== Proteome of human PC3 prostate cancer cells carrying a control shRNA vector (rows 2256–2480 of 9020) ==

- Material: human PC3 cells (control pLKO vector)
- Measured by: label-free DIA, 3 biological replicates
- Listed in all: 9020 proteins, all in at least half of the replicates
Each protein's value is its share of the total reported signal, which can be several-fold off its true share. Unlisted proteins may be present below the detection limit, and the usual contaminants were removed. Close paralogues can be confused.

rank	gene	protein id	description	amount (ppm)
2256	MRPL46	Q9H2W6	Large ribosomal subunit protein mL46	72
2257	DHX36	Q9H2U1	ATP-dependent DNA/RNA helicase DHX36	72
2258	UMPS	P11172	Uridine 5'-monophosphate synthase	72
2259	RAB27B	O00194	Ras-related protein Rab-27B	72
2260	CAMK2D	Q13557	Calcium/calmodulin-dependent protein kinase type II subunit delta	72
2261	RPL26L1	Q9UNX3	Ribosomal protein uL24-like	72
2262	ANKZF1	Q9H8Y5	tRNA endonuclease ANKZF1	72
2263	GNE	Q9Y223	Bifunctional UDP-N-acetylglucosamine 2-epimerase/N-acetylmannosamine kinase	72
2264	NEFL	P07196	Neurofilament light polypeptide	72
2265	ACAP2	Q15057	Arf-GAP with coiled-coil, ANK repeat and PH domain-containing protein 2	72
2266	TMEM214	Q6NUQ4	Transmembrane protein 214	72
2267	MECR	Q9BV79	Enoyl-[acyl-carrier-protein] reductase, mitochondrial	72
2268	BAG2	O95816	BAG family molecular chaperone regulator 2	72
2269	NCLN	Q969V3	BOS complex subunit NCLN	72
2270	XRCC1	P18887	DNA repair protein XRCC1	72
2271	ALG5	Q9Y673	Dolichyl-phosphate beta-glucosyltransferase	72
2272	BIRC6	Q9NR09	Dual E2 ubiquitin-conjugating enzyme/E3 ubiquitin-protein ligase BIRC6	71
2273	GPAA1	O43292	GPI-anchor transamidase component GPAA1	71
2274	GNA11	P29992	Guanine nucleotide-binding protein subunit alpha-11	71
2275	MACF1	Q9UPN3	Microtubule-actin cross-linking factor 1, isoforms 1/2/3/4/5	71
2276	UBE2R2	Q712K3	Ubiquitin-conjugating enzyme E2 R2	71
2277	KRR1	Q13601	KRR1 small subunit processome component homolog	71
2278	CHCHD1	Q96BP2	Small ribosomal subunit protein mS37	71
2279	STX16	O14662	Syntaxin-16	71
2280	GMDS	O60547	GDP-mannose 4,6 dehydratase	71
2281	TAF15	Q92804	TATA-binding protein-associated factor 2N	71
2282	STAMBP	O95630	STAM-binding protein	71
2283	PTP4A2	Q12974	Protein tyrosine phosphatase type IVA 2	71
2284	TFF1	P04155	Trefoil factor 1	71
2285	BCAS2	O75934	Pre-mRNA-splicing factor SPF27	71
2286	HMGA2	P52926	High mobility group protein HMGI-C	71
2287	ABHD12	Q8N2K0	Lysophosphatidylserine lipase ABHD12	70
2288	ACYP1	P07311	Acylphosphatase-1	70
2289	CHP1	Q99653	Calcineurin B homologous protein 1	70
2290	ACADSB	P45954	Short/branched chain specific acyl-CoA dehydrogenase, mitochondrial	70
2291	CAP2	P40123	Adenylyl cyclase-associated protein 2	70
2292	ARRB1	P49407	Beta-arrestin-1	70
2293	TRMT6	Q9UJA5	tRNA (adenine(58)-N(1))-methyltransferase non-catalytic subunit TRM6	70
2294	TOP2A	P11388	DNA topoisomerase 2-alpha	70
2295	POLR1G	O15446	DNA-directed RNA polymerase I subunit RPA34	70
2296	WDR43	Q15061	WD repeat-containing protein 43	70
2297	MDC1	Q14676	Mediator of DNA damage checkpoint protein 1	70
2298	WDHD1	O75717	WD repeat and HMG-box DNA-binding protein 1	70
2299	USP47	Q96K76	Ubiquitin carboxyl-terminal hydrolase 47	70
2300	UFC1	Q9Y3C8	Ubiquitin-fold modifier-conjugating enzyme 1	70
2301	NOL6	Q9H6R4	Nucleolar protein 6	70
2302	POLR2H	P52434	DNA-directed RNA polymerases I, II, and III subunit RPABC3	70
2303	CEP97	Q8IW35	Centrosomal protein of 97 kDa	70
2304	PKP3	Q9Y446	Plakophilin-3	70
2305	RNF213	Q63HN8	E3 ubiquitin-protein ligase RNF213	69
2306	OSBPL2	Q9H1P3	Oxysterol-binding protein-related protein 2	69
2307	CPSF4	O95639	Cleavage and polyadenylation specificity factor subunit 4	69
2308	CD109	Q6YHK3	CD109 antigen	69
2309	IK	Q13123	Protein Red	69
2310	GMPR2	Q9P2T1	GMP reductase 2	69
2311	BCKDHB	P21953	2-oxoisovalerate dehydrogenase subunit beta, mitochondrial	69
2312	PCCB	P05166	Propionyl-CoA carboxylase beta chain, mitochondrial	69
2313	YBX3	P16989	Y-box-binding protein 3	69
2314	OSTF1	Q92882	Osteoclast-stimulating factor 1	69
2315	CLUH	O75153	Clustered mitochondria protein homolog	69
2316	OSBPL1A	Q9BXW6	Oxysterol-binding protein-related protein 1	69
2317	CNOT1	A5YKK6	CCR4-NOT transcription complex subunit 1	69
2318	PDCL3	Q9H2J4	Phosducin-like protein 3	69
2319	CDKN2A	Q8N726	Tumor suppressor ARF	69
2320	MEMO1	Q9Y316	Protein MEMO1	69
2321	BRIX1	Q8TDN6	Ribosome biogenesis protein BRX1 homolog	69
2322	VPS53	Q5VIR6	Vacuolar protein sorting-associated protein 53 homolog	69
2323	PAM	P19021	Peptidyl-glycine alpha-amidating monooxygenase	69
2324	TSEN34	Q9BSV6	tRNA-splicing endonuclease subunit Sen34	69
2325	RDH14	Q9HBH5	Retinol dehydrogenase 14	69
2326	TBC1D9B	Q66K14	TBC1 domain family member 9B	69
2327	CDK9	P50750	Cyclin-dependent kinase 9	69
2328	TSNAX	Q99598	Translin-associated protein X	69
2329	RFC2	P35250	Replication factor C subunit 2	69
2330	NDUFS6	O75380	NADH dehydrogenase [ubiquinone] iron-sulfur protein 6, mitochondrial	69
2331	LRRC8E	Q6NSJ5	Volume-regulated anion channel subunit LRRC8E	69
2332	SRR	Q9GZT4	Serine racemase	69
2333	NUMB	P49757	Protein numb homolog	69
2334	OSGEP	Q9NPF4	tRNA N6-adenosine threonylcarbamoyltransferase	69
2335	MRPS10	P82664	Small ribosomal subunit protein uS10m	69
2336	SMAP1	Q8IYB5	Stromal membrane-associated protein 1	68
2337	ITM2B	Q9Y287	Integral membrane protein 2B	68
2338	DYNLT1	P63172	Dynein light chain Tctex-type 1	68
2339	CASP6	P55212	Caspase-6	68
2340	PTCD3	Q96EY7	Small ribosomal subunit protein mS39	68
2341	EGFR	P00533	Epidermal growth factor receptor	68
2342	ZMPSTE24	O75844	CAAX prenyl protease 1 homolog	68
2343	USP10	Q14694	Ubiquitin carboxyl-terminal hydrolase 10	68
2344	AAK1	Q2M2I8	AP2-associated protein kinase 1	68
2345	MRC2	Q9UBG0	C-type mannose receptor 2	68
2346	ZFTRAF1	P0DTL6	Zinc finger TRAF-type-containing protein 1	68
2347	SMARCA1	P28370	SWI/SNF-related matrix-associated actin-dependent regulator of chromatin subfamily A member 1	68
2348	PGGT1B	P53609	Geranylgeranyl transferase type-1 subunit beta	68
2349	UQCC1	Q9NVA1	Ubiquinol-cytochrome c reductase complex assembly factor 1	68
2350	TMEM161A	Q9NX61	Transmembrane protein 161A	68
2351	VAMP3	Q15836	Vesicle-associated membrane protein 3	68
2352	SWAP70	Q9UH65	Switch-associated protein 70	68
2353	FTO	Q9C0B1	Alpha-ketoglutarate-dependent dioxygenase FTO	67
2354	CSNK2A2	P19784	Casein kinase II subunit alpha'	67
2355	CAPS	Q13938	Calcyphosin	67
2356	OAS3	Q9Y6K5	2'-5'-oligoadenylate synthase 3	67
2357	SOX9	P48436	Transcription factor SOX-9	67
2358	MFSD10	Q14728	Major facilitator superfamily domain-containing protein 10	67
2359	LSG1	Q9H089	Large subunit GTPase 1 homolog	67
2360	WDFY1	Q8IWB7	WD repeat and FYVE domain-containing protein 1	67
2361	FYCO1	Q9BQS8	FYVE and coiled-coil domain-containing protein 1	67
2362	WASF2	Q9Y6W5	Actin-binding protein WASF2	67
2363	MAGED1	Q9Y5V3	Melanoma-associated antigen D1	67
2364	CFDP1	Q9UEE9	Craniofacial development protein 1	67
2365	SPINT2	O43291	Kunitz-type protease inhibitor 2	67
2366	UBAP2L	Q14157	Ubiquitin-associated protein 2-like	67
2367	NDUFA8	P51970	NADH dehydrogenase [ubiquinone] 1 alpha subcomplex subunit 8	67
2368	TTC27	Q6P3X3	Tetratricopeptide repeat protein 27	67
2369	TBC1D5	Q92609	TBC1 domain family member 5	66
2370	NRBF2	Q96F24	Nuclear receptor-binding factor 2	66
2371	CHMP3	Q9Y3E7	Charged multivesicular body protein 3	66
2372	FLOT2	Q14254	Flotillin-2	66
2373	NCAPD2	Q15021	Condensin complex subunit 1	66
2374	MRPL11	Q9Y3B7	Large ribosomal subunit protein uL11m	66
2375	NUP50	Q9UKX7	Nuclear pore complex protein Nup50	66
2376	BPHL	Q86WA6	Serine hydrolase BPHL	66
2377	STK4	Q13043	Serine/threonine-protein kinase 4	66
2378	UPF2	Q9HAU5	Regulator of nonsense transcripts 2	66
2379	CASP3	P42574	Caspase-3	66
2380	EMC8	O43402	ER membrane protein complex subunit 8	66
2381	CD99	P14209	CD99 antigen	66
2382	EIF2AK4	Q9P2K8	eIF-2-alpha kinase GCN2	66
2383	CYB5R1	Q9UHQ9	NADH-cytochrome b5 reductase 1	66
2384	FAM98A	Q8NCA5	Protein FAM98A	66
2385	PPAT	Q06203	Amidophosphoribosyltransferase	66
2386	PPIP5K2	O43314	Inositol hexakisphosphate and diphosphoinositol-pentakisphosphate kinase 2	66
2387	RWDD4	Q6NW29	RWD domain-containing protein 4	66
2388	NTPCR	Q9BSD7	Cancer-related nucleoside-triphosphatase	66
2389	DNAJB6	O75190	DnaJ homolog subfamily B member 6	66
2390	METTL1	Q9UBP6	tRNA (guanine-N(7)-)-methyltransferase	66
2391	GTF3C4	Q9UKN8	General transcription factor 3C polypeptide 4	66
2392	POLR2B	P30876	DNA-directed RNA polymerase II subunit RPB2	66
2393	RTF2	Q9BY42	Replication termination factor 2	66
2394	CSTF1	Q05048	Cleavage stimulation factor subunit 1	66
2395	OXSM	Q9NWU1	3-oxoacyl-[acyl-carrier-protein] synthase, mitochondrial	65
2396	ACP2	P11117	Lysosomal acid phosphatase	65
2397	NUP58	Q9BVL2	Nucleoporin p58/p45	65
2398	HRAS	P01112	GTPase HRas	65
2399	TBC1D15	Q8TC07	TBC1 domain family member 15	65
2400	NDUFS5	O43920	NADH dehydrogenase [ubiquinone] iron-sulfur protein 5	65
2401	CUL4A	Q13619	Cullin-4A	65
2402	MIPEP	Q99797	Mitochondrial intermediate peptidase	65
2403	RAB32	Q13637	Ras-related protein Rab-32	65
2404	PALM2AKAP2	Q9Y2D5	PALM2-AKAP2 fusion protein	65
2405	CRK	P46108	Adapter molecule crk	65
2406	ITPR1	Q14643	Inositol 1,4,5-trisphosphate-gated calcium channel ITPR1	65
2407	EXOSC6	Q5RKV6	Exosome complex component MTR3	65
2408	RALB	P11234	Ras-related protein Ral-B	65
2409	MRPS31	Q92665	Small ribosomal subunit protein mS31	65
2410	SLC25A20	O43772	Mitochondrial carnitine/acylcarnitine carrier protein	65
2411	S100A2	P29034	Protein S100-A2	65
2412	PRKRA	O75569	Interferon-inducible double-stranded RNA-dependent protein kinase activator A	65
2413	RAI14	Q9P0K7	Ankycorbin	65
2414	VCPIP1	Q96JH7	Deubiquitinating protein VCPIP1	65
2415	RRAS	P10301	Ras-related protein R-Ras	65
2416	OCRL	Q01968	Inositol polyphosphate 5-phosphatase OCRL	65
2417	GEMIN4	P57678	Gem-associated protein 4	65
2418	CUL1	Q13616	Cullin-1	65
2419	UBR1	Q8IWV7	E3 ubiquitin-protein ligase UBR1	64
2420	CHML	P26374	Rab proteins geranylgeranyltransferase component A 2	64
2421	PPP5C	P53041	Serine/threonine-protein phosphatase 5	64
2422	LUC7L3	O95232	Luc7-like protein 3	64
2423	COMTD1	Q86VU5	Catechol O-methyltransferase domain-containing protein 1	64
2424	TST	Q16762	Thiosulfate sulfurtransferase	64
2425	RCL1	Q9Y2P8	RNA 3'-terminal phosphate cyclase-like protein	64
2426	ASCC2	Q9H1I8	Activating signal cointegrator 1 complex subunit 2	64
2427	POMP	Q9Y244	Proteasome maturation protein	64
2428	CKB	P12277	Creatine kinase B-type	64
2429	SLC12A4	Q9UP95	Solute carrier family 12 member 4	64
2430	RHOT2	Q8IXI1	Mitochondrial Rho GTPase 2	64
2431	GNA13	Q14344	Guanine nucleotide-binding protein subunit alpha-13	64
2432	MYO1E	Q12965	Unconventional myosin-Ie	64
2433	NUP43	Q8NFH3	Nucleoporin Nup43	64
2434	PHAX	Q9H814	Phosphorylated adapter RNA export protein	64
2435	KRI1	Q8N9T8	Protein KRI1 homolog	64
2436	TRIP12	Q14669	E3 ubiquitin-protein ligase TRIP12	64
2437	TKFC	Q3LXA3	Triokinase/FMN cyclase	64
2438	MAP4K5	Q9Y4K4	Mitogen-activated protein kinase kinase kinase kinase 5	64
2439	KGD4	P82909	Alpha-ketoglutarate dehydrogenase component 4	64
2440	WASHC4	Q2M389	WASH complex subunit 4	64
2441	UBA3	Q8TBC4	NEDD8-activating enzyme E1 catalytic subunit	64
2442	NDUFAF3	Q9BU61	NADH dehydrogenase [ubiquinone] 1 alpha subcomplex assembly factor 3	64
2443	COG1	Q8WTW3	Conserved oligomeric Golgi complex subunit 1	64
2444	ATP9A	O75110	Probable phospholipid-transporting ATPase IIA	63
2445	EPB41	P11171	Protein 4.1	63
2446	PSMD10	O75832	26S proteasome non-ATPase regulatory subunit 10	63
2447	TRMT10C	Q7L0Y3	tRNA methyltransferase 10 homolog C	63
2448	MPG	P29372	DNA-3-methyladenine glycosylase	63
2449	LAD1	O00515	Ladinin-1	63
2450	EIF2B1	Q14232	Translation initiation factor eIF2B subunit alpha	63
2451	EXOSC1	Q9Y3B2	Exosome complex component CSL4	63
2452	GPX8	Q8TED1	Probable glutathione peroxidase 8	63
2453	MRPL38	Q96DV4	Large ribosomal subunit protein mL38	63
2454	ARHGEF2	Q92974	Rho guanine nucleotide exchange factor 2	63
2455	DDX56	Q9NY93	Probable ATP-dependent RNA helicase DDX56	63
2456	SCO1	O75880	Protein SCO1 homolog, mitochondrial	63
2457	CAMK1	Q14012	Calcium/calmodulin-dependent protein kinase type 1	63
2458	MRPL58	Q14197	Large ribosomal subunit protein mL62	63
2459	LGALSL	Q3ZCW2	Galectin-related protein	63
2460	GNB1L	Q9BYB4	Guanine nucleotide-binding protein subunit beta-like protein 1	63
2461	GPX4	P36969	Phospholipid hydroperoxide glutathione peroxidase GPX4	63
2462	MARCHF5	Q9NX47	E3 ubiquitin-protein ligase MARCHF5	63
2463	ENAH	Q8N8S7	Protein enabled homolog	63
2464	SYMPK	Q92797	Symplekin	63
2465	ERGIC3	Q9Y282	Endoplasmic reticulum-Golgi intermediate compartment protein 3	63
2466	IAH1	Q2TAA2	Isoamyl acetate-hydrolyzing esterase 1 homolog	63
2467	HCLS1	P14317	Hematopoietic lineage cell-specific protein	63
2468	UCHL5	Q9Y5K5	Ubiquitin carboxyl-terminal hydrolase isozyme L5	63
2469	HNRNPLL	Q8WVV9	Heterogeneous nuclear ribonucleoprotein L-like	63
2470	ARL1	P40616	ADP-ribosylation factor-like protein 1	63
2471	APOO	Q9BUR5	MICOS complex subunit MIC26	63
2472	NLE1	Q9NVX2	Notchless protein homolog 1	63
2473	TRAPPC4	Q9Y296	Trafficking protein particle complex subunit 4	63
2474	UBLCP1	Q8WVY7	Ubiquitin-like domain-containing CTD phosphatase 1	63
2475	SMPD4	Q9NXE4	Sphingomyelin phosphodiesterase 4	63
2476	ARMC6	Q6NXE6	Armadillo repeat-containing protein 6	63
2477	PTGES2	Q9H7Z7	Prostaglandin E synthase 2	63
2478	STX7	O15400	Syntaxin-7	63
2479	MRPL13	Q9BYD1	Large ribosomal subunit protein uL13m	63
2480	SH3GLB1	Q9Y371	Endophilin-B1	62